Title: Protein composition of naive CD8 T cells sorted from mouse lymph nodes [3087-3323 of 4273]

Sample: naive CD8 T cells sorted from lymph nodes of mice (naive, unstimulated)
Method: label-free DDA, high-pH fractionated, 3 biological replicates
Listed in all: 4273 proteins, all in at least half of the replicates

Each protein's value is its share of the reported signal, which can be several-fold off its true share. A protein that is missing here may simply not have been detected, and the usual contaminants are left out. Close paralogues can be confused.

symbol	protein_name	share (ppm)	detected_in
Smg8	Nonsense-mediated mRNA decay factor SMG8	12	3/3
Nmt2	Glycylpeptide N-tetradecanoyltransferase 2	12	3/3
Adissp	Adipose-secreted signaling protein	12	3/3
Ndufb10	NADH dehydrogenase [ubiquinone] 1 beta subcomplex subunit 10	12	3/3
Derl1	Derlin-1	12	3/3
Nepro	Nucleolus and neural progenitor protein	12	3/3
Kpna1	Importin subunit alpha-5	12	3/3
Dhrs7b	Dehydrogenase/reductase SDR family member 7B	12	3/3
Med4	Mediator of RNA polymerase II transcription subunit 4	12	3/3
Gdpgp1	GDP-D-glucose phosphorylase 1	12	3/3
Cnot6l	CCR4-NOT transcription complex subunit 6-like	12	3/3
Uvssa	UV-stimulated scaffold protein A	12	3/3
Akap11	A kinase anchor protein 11	12	3/3
Ccdc51	Mitochondrial potassium channel	12	3/3
Haus6	HAUS augmin-like complex, subunit 6	12	3/3
Orc3	Origin recognition complex subunit 3	12	3/3
Dhx33	ATP-dependent RNA helicase DHX33	12	3/3
Tcf25	Ribosome quality control complex subunit TCF25	12	3/3
Smad3	Mothers against decapentaplegic homolog 3	12	3/3
Arfgap1	ADP-ribosylation factor GTPase-activating protein 1	12	3/3
Abcb1b	ATP-dependent translocase ABCB1	12	3/3
Fcf1	rRNA-processing protein FCF1 homolog	12	3/3
Bach2	Transcription regulator protein BACH2	12	3/3
Morc2a	ATPase MORC2A	12	3/3
Keap1	Kelch-like ECH-associated protein 1	12	3/3
Pin1	Peptidyl-prolyl cis-trans isomerase NIMA-interacting 1	12	3/3
Meaf6	Chromatin modification-related protein MEAF6	12	3/3
Ybx3	Y-box-binding protein 3	12	3/3
Lzic	Protein LZIC	12	3/3
Clec2d	C-type lectin domain family 2 member D	12	3/3
Brd1	Bromodomain-containing protein 1	12	3/3
Krit1	Krev interaction trapped protein 1	12	3/3
Ecsit	Evolutionarily conserved signaling intermediate in Toll pathway, mitochondrial	12	3/3
Nin	Ninein	12	3/3
Cisd2	CDGSH iron-sulfur domain-containing protein 2	12	3/3
Mff	Mitochondrial fission factor	12	3/3
Ncoa2	Nuclear receptor coactivator 2	12	3/3
Gemin4	Gem (Nuclear organelle) associated protein 4	12	3/3
Timm29	Mitochondrial import inner membrane translocase subunit Tim29	12	3/3
Ociad1	OCIA domain-containing protein 1	12	3/3
Clic4	Chloride intracellular channel protein 4	12	3/3
Mtor	Serine/threonine-protein kinase mTOR	12	3/3
Tbl2	Transducin beta-like protein 2	12	3/3
P10404	MLV-related proviral Env polyprotein	12	3/3
Orc2	Origin recognition complex subunit 2	12	3/3
Nudcd2	NudC domain-containing protein 2	12	3/3
Zfx	Zinc finger X-chromosomal protein	12	3/3
Rhot1	Mitochondrial Rho GTPase 1	12	3/3
Crebbp	Histone lysine acetyltransferase CREBBP	12	3/3
Pnpo	Pyridoxine-5'-phosphate oxidase	12	3/3
Ascc3	Activating signal cointegrator 1 complex subunit 3	12	3/3
Pcnt	Pericentrin	12	3/3
Txndc12	Thioredoxin domain-containing protein 12	12	3/3
Slc7a5	Large neutral amino acids transporter small subunit 1	12	3/3
Dgcr8	Microprocessor complex subunit DGCR8	12	3/3
Ncor2	Nuclear receptor corepressor 2	12	3/3
Fbxo3	F-box only protein 3	12	3/3
Prpf39	Pre-mRNA-processing factor 39	12	3/3
Syne3	Nesprin-3	12	3/3
Dyrk1a	Dual specificity tyrosine-phosphorylation-regulated kinase 1A	12	3/3
Exoc6	Exocyst complex component 6	12	3/3
Tbc1d10a	TBC1 domain family member 10A	12	3/3
Lrch4	Leucine-rich repeat and calponin homology domain-containing protein 4	12	3/3
Setd3	Actin-histidine N-methyltransferase	12	3/3
Saal1	Protein SAAL1	12	3/3
Focad	Focadhesin	12	3/3
Acad8	Isobutyryl-CoA dehydrogenase, mitochondrial	12	3/3
Mrpl13	Large ribosomal subunit protein uL13m	12	3/3
Tmem209	Transmembrane protein 209	12	3/3
Tbpl1	TATA box-binding protein-like 1	12	3/3
Aldh16a1	Aldehyde dehydrogenase family 16 member A1	12	3/3
Cluh	Clustered mitochondria protein homolog	12	3/3
Chmp2b	Charged multivesicular body protein 2b	12	3/3
Fech	Ferrochelatase, mitochondrial	12	3/3
Nsmce4a	Non-structural maintenance of chromosomes element 4	12	3/3
Thumpd2	U6 snRNA (guanine-N(2))-methyltransferase THUMPD2	12	3/3
Polr3a	DNA-directed RNA polymerase	12	3/3
Dhx58	ATP-dependent RNA helicase DHX58	12	3/3
Uqcrq	Cytochrome b-c1 complex subunit 8	12	3/3
Mtmr3	Phosphatidylinositol-3,5-bisphosphate 3-phosphatase MTMR3	12	3/3
Ccr7	C-C chemokine receptor type 7	12	2/3
Oga	Protein O-GlcNAcase	12	3/3
Lnpk	Endoplasmic reticulum junction formation protein lunapark	12	3/3
Arrdc1	Arrestin domain-containing protein 1	12	3/3
Vps51	Vacuolar protein sorting-associated protein 51 homolog	12	3/3
Ptrh2	Peptidyl-tRNA hydrolase 2, mitochondrial	12	3/3
Rmc1	Regulator of MON1-CCZ1 complex	12	3/3
Larp4	La-related protein 4	12	3/3
Stn1	CST complex subunit STN1	11	3/3
Hccs	Holocytochrome c-type synthase	11	3/3
Pars2	Probable proline--tRNA ligase, mitochondrial	11	3/3
Foxo1	Forkhead box protein O1	11	3/3
Pom121	Nuclear envelope pore membrane protein POM 121	11	3/3
Ccdc25	Coiled-coil domain-containing protein 25	11	3/3
Prcp	Lysosomal Pro-X carboxypeptidase	11	3/3
Rwdd4	RWD domain-containing protein 4	11	3/3
Itpkb	Kinase	11	3/3
Nfya	Nuclear transcription factor Y subunit alpha	11	2/3
Trappc13	Trafficking protein particle complex subunit 13	11	3/3
Arl8a	ADP-ribosylation factor-like protein 8A	11	3/3
Polr1e	DNA-directed RNA polymerase I subunit RPA49	11	3/3
Ubqln1	Ubiquilin-1	11	3/3
Cnot10	CCR4-NOT transcription complex subunit 10	11	3/3
Traf2	TNF receptor-associated factor 2	11	3/3
Ints5	Integrator complex subunit 5	11	3/3
Ptgr2	Prostaglandin reductase 2	11	3/3
Mthfd2	Bifunctional methylenetetrahydrofolate dehydrogenase/cyclohydrolase, mitochondrial	11	3/3
Ppcs	Phosphopantothenate--cysteine ligase	11	3/3
Rcbtb2	RCC1 and BTB domain-containing protein 2	11	3/3
Mrpl2	Large ribosomal subunit protein uL2m	11	3/3
Lamp2	Lysosome-associated membrane glycoprotein 2	11	3/3
Kctd12	BTB/POZ domain-containing protein KCTD12	11	3/3
Rhoh	Rho-related GTP-binding protein RhoH	11	3/3
Ddx19b	RNA helicase	11	3/3
Ube2h	Ubiquitin-conjugating enzyme E2 H	11	3/3
Snx17	Sorting nexin-17	11	3/3
Leng8	Leukocyte receptor cluster member 8 homolog	11	3/3
Slamf6	SLAM family member 6	11	3/3
Macrod1	ADP-ribose glycohydrolase MACROD1	11	3/3
Hspa4l	Heat shock 70 kDa protein 4L	11	3/3
Elmo2	Engulfment and cell motility protein 2	11	3/3
Mfn2	Mitofusin-2	11	3/3
Smg9	Nonsense-mediated mRNA decay factor SMG9	11	3/3
Pofut1	GDP-fucose protein O-fucosyltransferase 1	11	3/3
Thada	tRNA (32-2'-O)-methyltransferase regulator THADA	11	2/3
Pias1	E3 SUMO-protein ligase PIAS1	11	3/3
Tmem87a	Transmembrane protein 87A	11	3/3
Wdr48	WD repeat-containing protein 48	11	3/3
Ubp1	Upstream-binding protein 1	11	3/3
Akna	Microtubule organization protein AKNA	11	3/3
Tgs1	Trimethylguanosine synthase	11	3/3
Eri1	3'-5' exoribonuclease 1	11	3/3
Nln	Neurolysin, mitochondrial	11	3/3
Mrps7	Small ribosomal subunit protein uS7m	11	3/3
N4bp2	NEDD4-binding protein 2-like 2	11	3/3
Ttc4	Tetratricopeptide repeat protein 4	11	3/3
Hdac3	Histone deacetylase 3	11	3/3
Hmbs	Porphobilinogen deaminase	11	3/3
Mapk9	Mitogen-activated protein kinase 9	11	3/3
Naa35	N-alpha-acetyltransferase 35, NatC auxiliary subunit	11	3/3
Mrpl30	Large ribosomal subunit protein uL30m	11	2/3
Alad	Delta-aminolevulinic acid dehydratase	11	3/3
Mrpl22	Large ribosomal subunit protein uL22m	11	3/3
Naglu	Alpha-N-acetylglucosaminidase	11	3/3
Kmt2d	Histone-lysine N-methyltransferase 2D	11	3/3
Carmil2	Capping protein, Arp2/3 and myosin-I linker protein 2	11	3/3
Bag6	Large proline-rich protein BAG6	11	3/3
Xpo6	Exportin-6	11	3/3
Mob2	MOB kinase activator 2	11	3/3
Stambpl1	AMSH-like protease	11	3/3
Lsm6	U6 snRNA-associated Sm-like protein LSm6	11	3/3
Nubp1	Cytosolic Fe-S cluster assembly factor NUBP1	11	3/3
Rab3gap2	Rab3 GTPase-activating protein non-catalytic subunit	11	3/3
Commd9	COMM domain-containing protein 9	11	3/3
Q80WR5	UPF0688 protein C1orf174 homolog	11	3/3
Snrk	SNF-related serine/threonine-protein kinase	11	3/3
Tsg101	Tumor susceptibility gene 101 protein	11	3/3
Angel2	Protein angel homolog 2	11	3/3
Acad10	Acyl-CoA dehydrogenase family member 10	11	3/3
Yju2	Splicing factor YJU2	11	3/3
Wbp4	WW domain-binding protein 4	11	3/3
Nfkbib	NF-kappa-B inhibitor beta	11	3/3
Tdp1	Tyrosyl-DNA phosphodiesterase 1	11	3/3
Gnpda2	Glucosamine-6-phosphate deaminase 2	11	3/3
Nsun5	28S rRNA (cytosine-C(5))-methyltransferase	11	3/3
Rsbn1	Lysine-specific demethylase 9	11	3/3
Sirt2	NAD-dependent protein deacetylase sirtuin-2	11	3/3
Pank4	4'-phosphopantetheine phosphatase	11	3/3
Hint2	Adenosine 5'-monophosphoramidase HINT2	11	3/3
Lsm14b	Protein LSM14 homolog B	11	3/3
Mrpl16	Large ribosomal subunit protein uL16m	11	3/3
Ube3c	Ubiquitin-protein ligase E3C	11	3/3
Grap	GRB2-related adapter protein	11	3/3
Nfatc2ip	NFATC2-interacting protein	11	3/3
H2-Aa	H-2 class II histocompatibility antigen, A-B alpha chain	11	3/3
Ipo11	Importin-11	11	3/3
Pptc7	Protein phosphatase PTC7 homolog	11	3/3
Pxk	PX domain-containing protein kinase-like protein	11	3/3
Foxk1	Forkhead box protein K1	11	3/3
Sh3glb2	Endophilin-B2	11	3/3
Arfrp1	ADP-ribosylation factor-related protein 1	11	3/3
Ing1	Inhibitor of growth protein 1	11	3/3
Fam114a2	Protein FAM114A2	11	3/3
Mecr	Enoyl-[acyl-carrier-protein] reductase, mitochondrial	11	3/3
Pxn	Paxillin	11	3/3
Pgp	Glycerol-3-phosphate phosphatase	11	3/3
Sdf2l1	Stromal cell-derived factor 2-like protein 1	11	3/3
Emc8	ER membrane protein complex subunit 8	10	3/3
Mrps10	Small ribosomal subunit protein uS10m	10	3/3
Stx18	Syntaxin-18	10	3/3
Nktr	NK-tumor recognition protein	10	3/3
Tcirg1	V-type proton ATPase subunit a	10	3/3
Atg16l1	Autophagy-related protein 16-1	10	3/3
Fnta	Protein farnesyltransferase/geranylgeranyltransferase type-1 subunit alpha	10	3/3
Ndufs8	NADH dehydrogenase [ubiquinone] iron-sulfur protein 8, mitochondrial	10	2/3
Rnaseh2a	Ribonuclease H2 subunit A	10	3/3
Rars2	Probable arginine--tRNA ligase, mitochondrial	10	3/3
Dnmt3a	DNA (cytosine-5)-methyltransferase 3A	10	3/3
Impa2	Inositol monophosphatase 2	10	3/3
Fbxo7	F-box only protein 7	10	3/3
Rpp40	Ribonuclease P protein subunit p40	10	3/3
Wipi2	WD repeat domain phosphoinositide-interacting protein 2	10	3/3
Serpinb1a	Leukocyte elastase inhibitor A	10	3/3
Inf2	Inverted formin-2	10	3/3
Ints10	Integrator complex subunit 10	10	3/3
Rnpc3	RNA-binding region-containing protein 3	10	3/3
Cdk5	Cyclin-dependent kinase 5	10	3/3
Maz	Myc-associated zinc finger protein	10	3/3
Ube4a	Ubiquitin conjugation factor E4 A	10	3/3
Ube2n	Ubiquitin-conjugating enzyme E2 N	10	3/3
Pkn2	Serine/threonine-protein kinase N2	10	3/3
Sf3b5	Splicing factor 3B subunit 5	10	2/3
Fhod1	FH1/FH2 domain-containing protein 1	10	3/3
Ehmt1	Histone-lysine N-methyltransferase EHMT1	10	3/3
Arfip1	Arfaptin-1	10	3/3
Tfap4	Activator protein 4	10	3/3
Pithd1	PITH domain-containing protein 1	10	3/3
Kmt2b	Histone-lysine N-methyltransferase 2B	10	3/3
Sntb1	Beta-1-syntrophin	10	3/3
Gramd2b	GRAM domain-containing protein 2B	10	3/3
Aim2	Interferon-inducible protein AIM2	10	3/3
Sirt1	NAD-dependent protein deacetylase sirtuin-1	10	3/3
Kti12	Protein KTI12 homolog	10	3/3
Wipf1	WAS/WASL-interacting protein family member 1	10	3/3
Trim34a	E3 ubiquitin-protein ligase TRIM34A	10	3/3
Pde3b	cGMP-inhibited 3',5'-cyclic phosphodiesterase 3B	10	3/3
Cd1d1/Cd1d2	Antigen-presenting glycoprotein CD1d1	10	3/3
Mrpl42	Large ribosomal subunit protein mL42	10	3/3
Nrde2	Nuclear exosome regulator NRDE2	10	3/3
Znf598	E3 ubiquitin-protein ligase ZNF598	10	3/3
Strbp	Spermatid perinuclear RNA-binding protein	10	3/3
Man2b1	Lysosomal alpha-mannosidase	10	3/3
Prdm2	PR domain zinc finger protein 2	10	3/3
Cnpy4	Protein canopy homolog 4	10	3/3
Oas1a	2'-5'-oligoadenylate synthase 1A	10	3/3
Ercc4	DNA repair endonuclease XPF	10	3/3
Itgb1	Integrin beta-1	10	3/3